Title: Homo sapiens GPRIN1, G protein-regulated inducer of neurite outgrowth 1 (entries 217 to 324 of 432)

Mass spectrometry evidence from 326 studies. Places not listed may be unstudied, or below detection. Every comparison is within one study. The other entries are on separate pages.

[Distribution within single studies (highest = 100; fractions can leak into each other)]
- RPMI-7951 cells 100, SK-MEL-1 cells 63, SK-MEL-3 cells 37, SH-4 cells 33, down to A375 cells 19
- MHH-CALL-4 cells 100, Kasumi-10 cells 94, KOPN-8 cells 93, 697 cells 86, down to P12-ICHIKAWA cells 16
- TT cells 100, COR-L24 cells 48, KYSE-270 cells 33
- MIA PaCa-2 cells 100, Panc 10.05 cells 93, SW1990 cells 87, PANC-1 cells 34, down to HPAC cells 9
- fractions of HEK293T cells: microsomes 100, whole 59, REEP5-positive ER membrane vesicles 55

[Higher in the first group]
- EBV infection (2 days) vs uninfected — primary B cells isolated from human peripheral blood and cultured — 1.5-fold (n=3)
- EBV infection (4 days) vs uninfected — primary B cells isolated from human peripheral blood and cultured — 3.9-fold (n=3)
- EBV infection (7 days) vs uninfected — primary B cells isolated from human peripheral blood and cultured — 3.1-fold (n=3)
- EBV infection (14 days) vs uninfected — primary B cells isolated from human peripheral blood and cultured — 2.5-fold (n=3)
- EBV infection (28 days) vs uninfected — primary B cells isolated from human peripheral blood and cultured — 2.4-fold (n=3)
- BT-549 triple-negative breast cancer cells vs non-tumorigenic MCF-10A cells — human BT-549 breast cancer cells vs human MCF-10A breast epithelial cells — 4.1-fold (n=9)
- cortical organoids (IDMA medium) vs undifferentiated iPSCs — 10-week cortical organoids differentiated from human induced pluripotent stem cells vs human induced pluripotent stem cells (UCLiOO017-A-1 line) — 37-fold (n=3)
- cortical organoids (BrainPhys medium) vs undifferentiated iPSCs — 10-week cortical organoids differentiated from human induced pluripotent stem cells vs human induced pluripotent stem cells (UCLiOO017-A-1 line) — 14-fold (n=3)
- 14 days of differentiation (PBS) vs undifferentiated — human neural stem cells differentiated in culture for 14 days vs human neural stem cells in culture — 7-fold (n=3)
- 5 µM FRB44 vs untreated — patient-derived GNS166 glioma stem cells cultured as adherent neural stem cell cultures — 3.2-fold (n=4)
- 5 µM FRB56 vs untreated — patient-derived GNS166 glioma stem cells cultured as adherent neural stem cell cultures — 3.2-fold (n=4)
- TSPAN2 overexpression vs CD63 overexpression — extracellular vesicles from human HEK-293T cells — 1.7-fold (n=3)
- MG132 (from 2 h after infection) vs no MG132, in vaccinia virus infection at 12 h — human HFFF-TERT fibroblasts — 1.3-fold (n=3)
- Ngn2-induced neurons (18 days) vs hiPSCs — human hiPSC-derived Ngn2-induced neurons vs human hiPSCs — 36-fold (n=2)
- day 4 vs day 0 of neuronal differentiation — H9 human embryonic stem cells differentiating into induced neurons by NGN2 induction — 1.9-fold (n=2)
- day 6 vs day 0 of neuronal differentiation — H9 human embryonic stem cells differentiating into induced neurons by NGN2 induction — 3.1-fold (n=2)
- day 8 vs day 0 of neuronal differentiation — H9 human embryonic stem cells differentiating into induced neurons by NGN2 induction — 3.2-fold (n=2)
- day 10 vs day 0 of neuronal differentiation — H9 human embryonic stem cells differentiating into induced neurons by NGN2 induction — 4.3-fold (n=2)
- day 12 vs day 0 of neuronal differentiation — H9 human embryonic stem cells differentiating into induced neurons by NGN2 induction — 4.9-fold (n=2)
- 9 days of differentiation vs undifferentiated iPSCs — human iPSC-derived NGN2-induced glial-free excitatory neurons (igNeurons) differentiated from iPSCs — 31-fold (n=3)
- day 15 vs day 9 of differentiation — human iPSC-derived NGN2-induced glial-free excitatory neurons (igNeurons) differentiated from iPSCs — 1.7-fold (n=3)
- day 40 neurons vs undifferentiated iPSCs — human iPSC-derived NGN2-induced glial-free excitatory neurons (igNeurons) differentiated from iPSCs — 78-fold (n=3)
- day 7 of neuronal induction vs undifferentiated iPSCs — human iPSC-derived cells carrying doxycycline-inducible NGN2, cultured feeder-free — 8.6-fold (n=3)
- day 14 of neuronal induction vs undifferentiated iPSCs — human iPSC-derived cells carrying doxycycline-inducible NGN2, cultured feeder-free — 14-fold (n=3)
- iPSC 201B7 vs parental dermal fibroblasts — human induced pluripotent stem cells 201B7 vs human dermal fibroblasts HDF1388 in culture — quantified only in iPSC (n=3)
- day 3 of neuronal differentiation vs undifferentiated iPSCs — human KOLF2.1J iPSCs differentiated into neurons in culture — 3.6-fold (n=5)
- day 7 of neuronal differentiation vs undifferentiated iPSCs — human KOLF2.1J iPSCs differentiated into neurons in culture — 3.9-fold (n=5)
- day 10 of neuronal differentiation vs undifferentiated iPSCs — human KOLF2.1J iPSCs differentiated into neurons in culture — 7.8-fold (n=5)
- day 14 of neuronal differentiation vs undifferentiated iPSCs — human KOLF2.1J iPSCs differentiated into neurons in culture — 13-fold (n=5); this study has 2 more such comparisons
- day 5 vs day 0 of doxycycline-induced NGN3 differentiation — human NGN3-inducible iPSC-derived neurons (NGN3m line) differentiated in culture — quantified only in Day 5 (n=3)
- day 5 vs day 3 of doxycycline-induced NGN3 differentiation — human NGN3-inducible iPSC-derived neurons (NGN3m line) differentiated in culture — 2.7-fold (n=3)
- day 15 of differentiation vs day 0, wild type — human LUHMES cells differentiated towards neurons in culture — 13-fold (n=3)
- large cell neuroendocrine carcinoma vs adenocarcinoma — early-stage non-small cell lung cancer tumours — 1.8-fold (n=10)
- differentiation time point 10 vs time point 1 — human iPSC-derived patterned motor neurons — 9.6-fold (n=2)
- DOT1L inhibitor plus EZH2 inhibitor vs DMSO — human OCI-Ly8 diffuse large B cell lymphoma cells — 1.6-fold (n=4)
- P3H1 siRNA vs control siRNA — human PANC-1 pancreatic cancer cells — 3.7-fold (n=3)
- 500 nM brequinar (24 h) vs DMSO — human PaTu-8902 pancreatic cancer cells — 1.4-fold (n=3)
- 5 uM brequinar (24 h) vs DMSO — human PaTu-8902 pancreatic cancer cells — 2.1-fold (n=3)
- 500 nM brequinar (7 days) vs DMSO — human PaTu-8902 pancreatic cancer cells — 2.3-fold (n=3)
- 5 uM brequinar (24 h) vs DMSO — human PaTu-8988T pancreatic cancer cells — 1.5-fold (n=3)
- differentiated vs undifferentiated, wild type — human SH-SY5Y neuroblastoma cells — 2.5-fold (n=3)
- day 90 vs day 60 — intact dorsal forebrain-enriched telencephalic organoids grown from human H9 embryonic stem cells — 1.8-fold (n=3)
- 2% DMSO vs N2B27 medium without DMSO — human naive pluripotent stem cells differentiated in 2D culture toward trophectoderm — 2.6-fold

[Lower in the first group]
- gemcitabine plus JNK-IN-8 vs gemcitabine alone — human A375 melanoma cells — 1.6-fold (n=3)
- vemurafenib (24 h) vs untreated — human A375 melanoma cells — 4-fold (n=3)
- influenza A virus infection (18 h) vs mock — human A549 cells — quantified only in mock (n=3)
- FBL knockdown vs scrambled control, 96 h — cultured human cells — 1.4-fold (n=3)
- cysteine vs untreated — human cultured cells — 1.7-fold (n=3)
- embryoid body differentiation vs undifferentiated stem cells — embryoid bodies differentiated from human H9 embryonic stem cells vs human H9 embryonic stem cells — 1.4-fold (n=3)
- embryoid body differentiation vs undifferentiated stem cells — embryoid bodies differentiated from human HS980 embryonic stem cells vs human HS980 embryonic stem cells — 1.7-fold (n=3)
- BRG1 knockout after 8 months vs early time point — human HCT116 colorectal cancer cells — 1.4-fold (n=2)
- TSPAN3 overexpression vs CD63 overexpression — extracellular vesicles from human HEK-293T cells — 1.7-fold (n=3)
- 10-fold excess cysteine vs complete medium (24 h) — human HEK293T cells — 1.7-fold (n=4)
- MG132 vs DMSO in cysteine-free medium — human HEK293T cells — 1.6-fold (n=4)
- PHD2 and GSTP1 double knockout vs control — human HT29 colorectal cancer cells — 1.8-fold (n=3)
- 10 µM DUBTAC A1 (48 h) vs DMSO — human Huh7 cells — 1.5-fold (n=3)
- replicative senescent vs proliferative, both ATP-supplemented — NP-40-insoluble fraction of human IMR90 lung fibroblasts — 1.6-fold (n=4)
- Inflachromene (5 days) vs untreated — proliferative early-passage human IMR90 lung fibroblasts — 4.1-fold (n=3)
- serum starvation (0.01% FBS, 1 day) vs complete medium — proliferative early-passage human IMR90 lung fibroblasts — 2.1-fold (n=3)
- induced hepatocytes vs iPSCs, both control — induced hepatocytes differentiated from human iPSCs in culture vs human induced pluripotent stem cells — 3.3-fold (n=5)
- HSV-1 (MOI 0.1, 5 days) vs mock infection — human iPSC-derived (KOLF2.1J) neurons differentiated for 21 days — 3.1-fold (n=3)
- HSV-1 (MOI 1, 5 days) vs mock infection — human iPSC-derived (KOLF2.1J) neurons differentiated for 21 days — 4.1-fold (n=3)
- HSV-1 (MOI 5, 5 days) vs mock infection — human iPSC-derived (KOLF2.1J) neurons differentiated for 21 days — 2.9-fold (n=3)
- day 17 of differentiation vs day 0 iPSCs — human Ff-I01 iPSCs differentiated into hepatocyte-like cells in 2D culture — 2.7-fold (n=2)
- chronic BRAF-inhibitor resistant vs parental, both DMSO-treated — human K029A melanoma cells — 1.5-fold (n=3)
- CDS2 knockout vs control sgRNA — human K562 leukemia cells — 1.5-fold (n=4)
- ATP6V1E1 knockdown vs non-targeting control — lysosomes isolated by Lyso-IP from human K562 CRISPRi cells (total lysosomal extract) — 1.7-fold (n=3)
- MALAT1 knockdown vs negative control — human LM3 hepatocellular carcinoma cells — quantified only in control (n=3)
- STARD7 shRNA knockdown vs control shRNA — human MCF7 breast cancer cells — 4.3-fold (n=3)
- tamoxifen-resistant (TAMR) vs parental, both serum-starved and unstimulated — human MCF7 breast cancer cells — 2.8-fold (n=3)
- tamoxifen-resistant (TAMR) cells with 4-hydroxytamoxifen vs parental cells in normal medium — human MCF7 breast cancer cells — 1.8-fold (n=3)
- palbociclib (7 days) vs DMSO — serum-free culture medium of human MDA-MB-231 breast cancer cells — 1.8-fold (n=3)
- WEHI-092 (6 h) vs DMSO — human MDA-MB-231 breast cancer cells — 1.6-fold (n=5)
- IFN-γ (48 h) vs no IFN-γ, both with PTP4A1 siRNA — human NCI-H1944 lung adenocarcinoma cells — 1.3-fold (n=3)
- JWJ-01-306 (5 days) vs DMSO — human pancreatic ductal adenocarcinoma cells — 1.5-fold (n=3)
- day 3 vs day 0 of neuronal induction, 2D culture — human ReNcell neural stem cells differentiated into neurons — 1.7-fold (n=2)
- day 8 vs day 0 of neuronal induction, 2D culture — human ReNcell neural stem cells differentiated into neurons — 2.6-fold (n=2)
- day 18 vs day 0 of neuronal induction, 2D culture — human ReNcell neural stem cells differentiated into neurons — 1.5-fold (n=2)
- day 8 vs day 0 of neuronal induction, 3D culture — human ReNcell neural stem cells differentiated into neurons — 1.6-fold (n=2)
- day 18 vs day 0 of neuronal induction, 3D culture — human ReNcell neural stem cells differentiated into neurons — 2.2-fold (n=2)
- 12 h after enzymatic dissociation vs undissociated monolayer — human induced pluripotent stem cell-derived retinal pigment epithelium monolayers — 1.7-fold (n=3)
- 48 h after enzymatic dissociation vs undissociated monolayer — human induced pluripotent stem cell-derived retinal pigment epithelium monolayers — 1.6-fold (n=3)
- heterozygous USP7 knockout vs wild type, differentiated — human SH-SY5Y neuroblastoma cells — 1.6-fold (n=3)
- semantic dementia vs non-demented controls — laser-microdissected grey matter of temporal cortex from human post-mortem brain — 1.6-fold (n=22)
- etoposide-resistant WERI-ETOR vs parental WERI-RB1 — human WERI-RB1 retinoblastoma cells — 1.5-fold (n=5)
- aging vs control — human WI-38 fibroblast cells — 2.1-fold

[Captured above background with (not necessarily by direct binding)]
- mycBirA*-Rab11a vs mycBirA* alone — streptavidin pull-downs from human A2780 ovarian cancer cells expressing mycBirA* — quantified only in Rab11a (n=4)
- mycBirA*-Rab25 vs mycBirA* alone — streptavidin pull-downs from human A2780 ovarian cancer cells expressing mycBirA* — quantified only in Rab25 (n=4)
- wild-type KRAS PhastID pull-down vs no-bait control — PhastID proximity-labeling streptavidin pull-downs from human A549 cells — quantified only in KRAS WT bait (n=3)
- KRAS G12C PhastID pull-down vs no-bait control — PhastID proximity-labeling streptavidin pull-downs from human A549 cells — quantified only in KRAS G12C bait (n=3)
- KRAS G12D PhastID pull-down vs no-bait control — PhastID proximity-labeling streptavidin pull-downs from human A549 cells — quantified only in KRAS G12D bait (n=3)
- KRAS G12V PhastID pull-down vs no-bait control — PhastID proximity-labeling streptavidin pull-downs from human A549 cells — quantified only in KRAS G12V bait (n=3)
- CD9-TurboID vs cytosolic TurboID, 30 min biotin — streptavidin pull-downs of biotinylated proteins from CD9-knockout human A549 lung epithelial cells — 4.5-fold (n=3)
- CD9-TurboID vs cytosolic TurboID, 240 min biotin — streptavidin pull-downs of biotinylated proteins from CD9-knockout human A549 lung epithelial cells — 3.1-fold (n=3)
- Kir2.1 wild-type BioID vs transmembrane control BioID — BirA*-FLAG bait BioID streptavidin pull-downs from human Flp-In T-REx 293 cells — 5.6-fold (n=3)
- EPHB6-BirA*-FLAG pull-down vs YFP-BirA*-FLAG control — streptavidin pull-downs from human Flp-In T-REx HEK293 cells expressing BirA* fusion proteins, treated with tetracycline and biotin — 6.2-fold (n=3)
- TurboID-CFTR WT pull-down vs non-transfected cells — streptavidin pull-downs of biotinylated proteins from human HEK293 cells — 10-fold (n=4)
- LYN-miniTurbo pull-down vs GFP-miniTurbo, both DMSO — streptavidin pull-downs of miniTurbo proximity labelling in human Flp-In T-REx 293 cells — 8.8-fold (n=3)
- HA-miniTurboID-DPP9 S730A pull-down vs cells without bait, both with thapsigargin — streptavidin pull-downs of biotinylated proteins from human HEK293 DPP9 knockout Flp-In T-REx cells — quantified only in mTB-DPP9 S730A bait (n=2)
- TurboID-TMEM192 vs cytosolic TurboID-NES, both after starvation and replenishment — streptavidin pull-downs of biotinylated proteins from human Flp-In T-REx 293 cells expressing TurboID fusions — 2.4-fold (n=3)
- HDAC1-BirA* pull-down vs BirA*-NLS — streptavidin pull-downs from human HEK293T cells transiently expressing BirA* fusion proteins — 4.1-fold (n=3)
- with hydroxylamine vs without hydroxylamine — acyl-biotin exchange pull-downs from human HEK293T cells — quantified only in with hydroxylamine (n=2)
- EPHA2-BirA*-FLAG BioID vs YFP-BirA*-FLAG control — streptavidin pull-downs from human HEK293 T-REx cells expressing BirA*-FLAG fusions, induced with tetracycline and treated with biotin — 6-fold (n=3)